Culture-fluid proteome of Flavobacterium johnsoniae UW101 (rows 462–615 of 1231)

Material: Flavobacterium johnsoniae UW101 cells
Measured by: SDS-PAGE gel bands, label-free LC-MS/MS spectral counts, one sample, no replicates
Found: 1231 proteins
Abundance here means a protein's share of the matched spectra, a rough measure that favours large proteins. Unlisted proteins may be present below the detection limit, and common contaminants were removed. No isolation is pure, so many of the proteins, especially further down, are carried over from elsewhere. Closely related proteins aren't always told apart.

Rank	Symbol	Protein id	Protein	Share (ppm)
462	Fjoh_1606	A5FJI1	Hypothetical lipoprotein	420
463	Fjoh_2892	A5FFU8	Hypothetical lipoprotein	420
464	asnC	A5FME6	Asparagine--tRNA ligase	420
465	Fjoh_2281	A5FHK8	Peptidase family M1 possible nickel uptake system protein	420
466	metZ	A5FJU8	O-succinylhomoserine sulfhydrylase	420
467	rplK	A5FIK2	Large ribosomal subunit protein uL11	420
468	Fjoh_2155	A5FHY5	Uncharacterized protein	420
469	Fjoh_2749	A5FGA3	Putative auto-transporter adhesin head GIN domain-containing protein	420
470	Fjoh_4811	A5FAF2	D-lactate dehydrogenase (Cytochrome)	420
471	Fjoh_3503	A5FE43	Alkyl hydroperoxide reductase/ Thiol specific antioxidant/ Mal allergen	420
472	Fjoh_2246	A5FHQ3	Tetratricopeptide TPR_2 repeat protein	420
473	Fjoh_4914	A5FA58	Tetratricopeptide repeat protein	420
474	Fjoh_2720	A5FGC6	Beta sliding clamp	420
475	Fjoh_1209	A5FKN5	Candidate alpha-glucosidase Glycoside hydrolase family 97	420
476	Fjoh_1048	A5FL38	Ferredoxin	420
477	Fjoh_1490	A5FJU2	TonB-dependent receptor, plug	420
478	Fjoh_1556	A5FJM8	Gingipain domain-containing protein	420
479	Fjoh_1896	A5FIN7	Hypothetical lipoprotein	420
480	Fjoh_1067	A5FL26	Peptidase subfamily M23B-like protein	390
481	rpsJ	A5FMY2	Small ribosomal subunit protein uS10	390
482	Fjoh_2961	A5FFN5	Candidate deacetylase Carbohydrate esterase family 14	390
483	Fjoh_1351	A5FK82	Hypothetical lipoprotein	390
484	Fjoh_3199	A5FF01	L,D-transpeptidase catalytic domain	390
485	Fjoh_0714	A5FM22	Aldo/keto reductase	390
486	Fjoh_2327	A5FHG9	Hypothetical lipoprotein	390
487	Fjoh_0752	A5FLY0	Uncharacterized protein	390
488	Fjoh_1211	A5FKM2	Hypothetical lipoprotein	390
489	efp	A5FFT9	Elongation factor P	390
490	Fjoh_2882	A5FFX0	S1/P1 Nuclease	390
491	Fjoh_1028	A5FL55	Uncharacterized protein	390
492	rpmF	A5FM90	Large ribosomal subunit protein bL32	390
493	clpB	A5FED1	Chaperone protein ClpB	390
494	Fjoh_1273	A5FKG4	Hypothetical lipoprotein	390
495	Fjoh_1268	A5FKH7	Acriflavin resistance protein	390
496	Fjoh_4843	A5FAC1	Hypothetical lipoprotein	390
497	Fjoh_0641	A5FM84	Beta-lactamase-inhibitor-like PepSY-like domain-containing protein	360
498	Fjoh_2061	A5FI85	Uncharacterized protein	360
499	Fjoh_0411	A5FMX9	Uncharacterized protein	360
500	Fjoh_1529	A5FJR3	Alpha-2-macroglobulin domain protein	360
501	Fjoh_2271	A5FHM8	Aminotransferase	360
502	Fjoh_2804	A5FG45	Peptidase family M14-like protein	360
503	Fjoh_3901	A5FD15	TonB-dependent receptor	360
504	Fjoh_0888	A5FLJ7	3-oxoacid CoA-transferase, A subunit	360
505	Fjoh_1741	A5FJ48	Glutaminyl-tRNA synthetase	360
506	Fjoh_3192	A5FF05	Short-chain dehydrogenase/reductase SDR	360
507	Fjoh_4929	A5FA43	Metallophosphoesterase	360
508	Fjoh_0456	A5FMS3	Chalcone isomerase domain-containing protein	360
509	Fjoh_1007	A5FL74	Band 7 protein	360
510	Fjoh_1868	A5FIS7	Exopolyphosphatase-like protein	360
511	Fjoh_1328	A5FKB7	L,D-TPase catalytic domain-containing protein	360
512	rplW	A5FMZ8	Large ribosomal subunit protein uL23	360
513	Fjoh_4067	A5FCJ6	Ankyrin	360
514	Fjoh_0831	A5FLP9	OmpA/MotB domain protein	360
515	atpG	A5FL19	ATP synthase gamma chain	360
516	panB	A5FAQ5	3-methyl-2-oxobutanoate hydroxymethyltransferase	360
517	lon	A5FG89	Lon protease	360
518	Fjoh_3319	A5FEN1	Luciferase family protein	360
519	rplV	A5FMZ5	Large ribosomal subunit protein uL22	360
520	Fjoh_0163	A5FNL6	Lipoprotein with Yx(FWY)xxD motif	360
521	Fjoh_1110	A5FKY4	Tryptophan halogenase	360
522	Fjoh_0522	A5FMM1	ribonucleoside-diphosphate reductase	360
523	Fjoh_1436	A5FJZ6	Hypothetical lipoprotein	360
524	aroA	A5FMM6	3-phosphoshikimate 1-carboxyvinyltransferase	360
525	bipA	A5FA32	Large ribosomal subunit assembly factor BipA	360
526	Fjoh_1210	A5FKM1	Candidate alpha glycosidase Glycoside hydrolase family 13	330
527	Fjoh_1932	A5FIK9	Cyclohex-1-ene-1-carbonyl-CoA dehydrogenase	330
528	Fjoh_2406	A5FH92	Candidate d-4,5 unsaturated beta-glycuronidase Glycoside hydrolase family 88	330
529	Fjoh_1732	A5FJ56	Transcriptional regulator, AraC family	330
530	secY	A5FN01	Protein translocase subunit SecY	330
531	Fjoh_0141	A5FNP0	branched-chain-amino-acid transaminase	330
532	Fjoh_1918	A5FIL2	Hypothetical lipoprotein	330
533	hutI	A5FB49	Imidazolonepropionase	330
534	mdh	A5FHP3	Malate dehydrogenase	330
535	xylA	A5FID3	Xylose isomerase	330
536	Fjoh_0258	A5FNC8	OmpA/MotB domain protein	330
537	rplR	A5FN05	Large ribosomal subunit protein uL18	330
538	Fjoh_4763	A5FAL3	Carbonic anhydrase 2	330
539	Fjoh_4659	A5FAV7	Dienelactone hydrolase	330
540	Fjoh_2533	A5FGV6	Uncharacterized protein	330
541	Fjoh_0950	A5FLD4	coproporphyrinogen oxidase	330
542	thiC	A5FJH8	Phosphomethylpyrimidine synthase	330
543	Fjoh_1909	A5FIN4	Glyoxylate/hydroxypyruvate reductase B	330
544	Fjoh_1564	A5FJM2	beta-glucosidase	330
545	Fjoh_2576	A5FGR0	Histidine ammonia-lyase	330
546	Fjoh_3314	A5FEP1	Hypothetical lipoprotein	330
547	Fjoh_1950	A5FII6	ATPase associated with various cellular activities, AAA_3	330
548	guaB	A5FHS6	Inosine-5'-monophosphate dehydrogenase	330
549	Fjoh_1484	A5FJV4	GLPGLI family protein	330
550	Fjoh_4571	A5FB50	Chromosome partitioning protein ParA	330
551	Fjoh_4877	A5FA88	AAA ATPase	330
552	Fjoh_0119	A5FNQ4	Zoocin A peptidase family M23	330
553	Fjoh_1343	A5FK98	Thioredoxin	330
554	Fjoh_2360	A5FHC7	Peptidase family M61 domain protein	330
555	Fjoh_0151	A5FNN3	Hypothetical lipoprotein	330
556	murQ	A5FAF8	N-acetylmuramic acid 6-phosphate etherase	330
557	Fjoh_1249	A5FKJ3	Alkyl hydroperoxide reductase/ Thiol specific antioxidant/ Mal allergen	330
558	Fjoh_3983	A5FCS8	Surface antigen BspA-like	330
559	Fjoh_2461	A5FH27	D-isomer specific 2-hydroxyacid dehydrogenase, NAD-binding	330
560	thiG	A5FJJ0	Thiazole synthase	330
561	Fjoh_2712	A5FGD1	RagB/SusD domain protein	330
562	Fjoh_1663	A5FJC0	Electron transport protein SCO1/SenC	330
563	hisS	A5F9R5	Histidine--tRNA ligase	330
564	prmA	A5FE47	Ribosomal protein L11 methyltransferase	330
565	Fjoh_0596	A5FME1	6-carboxy-5,6,7,8-tetrahydropterin synthase	330
566	Fjoh_3486	A5FE62	DUF2147 domain-containing protein	330
567	Fjoh_1716	A5FJ68	AsmA family protein	330
568	Fjoh_2894	A5FFV0	SusC-like TonB-dependent receptor	300
569	Fjoh_2853	A5FFZ4	Uncharacterized protein	300
570	Fjoh_1486	A5FJV6	Uncharacterized protein	300
571	Fjoh_1676	A5FJB7	Nitrogen-fixing NifU domain protein	300
572	Fjoh_1792	A5FJ01	NH(3)-dependent NAD(+) synthetase	300
573	Fjoh_2118	A5FI29	beta-N-acetylhexosaminidase	300
574	Fjoh_0019	A5FP10	Peptidase, subfamily S1B unassigned peptidases	300
575	nbaC	A5FKM0	3-hydroxyanthranilate 3,4-dioxygenase	300
576	Fjoh_2753	A5FG88	Hypothetical lipoprotein	300
577	purU	A5FHG8	Formyltetrahydrofolate deformylase	300
578	Fjoh_4504	A5FBA9	Phosphomannomutase	300
579	Fjoh_0234	A5FNF0	C4-type zinc ribbon domain-containing protein	300
580	pgl	A5FAH5	6-phosphogluconolactonase	300
581	Fjoh_2546	A5FGV0	Propionyl-CoA carboxylase	300
582	Fjoh_0805	A5FLT5	Conserved repeat domain protein	300
583	Fjoh_2511	A5FGX3	cysteine desulfurase	300
584	Fjoh_2321	A5FHI0	OmpA/MotB domain protein	300
585	Fjoh_5022	A5F9U5	Hypothetical lipoprotein	300
586	Fjoh_3460	A5FEA3	Two component transcriptional regulator, winged helix family	300
587	murD	A5FIY1	UDP-N-acetylmuramoylalanine--D-glutamate ligase	300
588	Fjoh_2368	A5FHC0	peptidylprolyl isomerase	300
589	Fjoh_2928	A5FFR3	Aminopeptidase N	300
590	Fjoh_2560	A5FGS7	Probable transcriptional regulatory protein Fjoh_2560	300
591	rplU	A5FJP5	Large ribosomal subunit protein bL21	300
592	Fjoh_2893	A5FFU9	RagB/SusD domain protein	300
593	Fjoh_2500	A5FGZ1	RNA methyltransferase, TrmA family	300
594	Fjoh_0200	A5FNI7	Beta-1,3-glucanase-like protein	300
595	Fjoh_0252	A5FND7	TonB-dependent receptor, plug	300
596	Fjoh_4987	A5F9Y6	Exonuclease, RNase T and DNA polymerase III	300
597	Fjoh_1690	A5FJ90	Surface antigen (D15)	300
598	pheS	A5FLW1	Phenylalanine--tRNA ligase alpha subunit	300
599	Fjoh_3383	A5FEG4	Alkyl hydroperoxide reductase/ Thiol specific antioxidant/ Mal allergen	300
600	Fjoh_4551	A5FB72	Redoxin domain protein	300
601	Fjoh_3525	A5FE36	SusC-like TonB-dependent receptor	300
602	Fjoh_2251	A5FHN9	asparagine synthase (glutamine-hydrolyzing)	300
603	Fjoh_0259	A5FNC9	Hypothetical lipoprotein	300
604	Fjoh_1817	A5FIX4	Pyrrolo-quinoline quinone	300
605	Fjoh_2429	A5FH69	UvrABC system protein A	300
606	menD	A5FG67	2-succinyl-5-enolpyruvyl-6-hydroxy-3-cyclohexene-1-carboxylate synthase	300
607	rho	A5FAW0	Transcription termination factor Rho	300
608	Fjoh_0821	A5FLQ6	TonB-dependent receptor	300
609	Fjoh_1903	A5FIM8	Uncharacterized protein	300
610	Fjoh_3490	A5FE66	Pirin domain protein	300
611	Fjoh_3438	A5FEB3	Aldose 1-epimerase	270
612	Fjoh_4766	A5FAK1	Ferritin, Dps family protein	270
613	Fjoh_0649	A5FM92	4-hydroxythreonine-4-phosphate dehydrogenase	270
614	Fjoh_2442	A5FH55	Beta-lactamase domain protein	270
615	Fjoh_2536	A5FGV9	Copper-exporting ATPase	270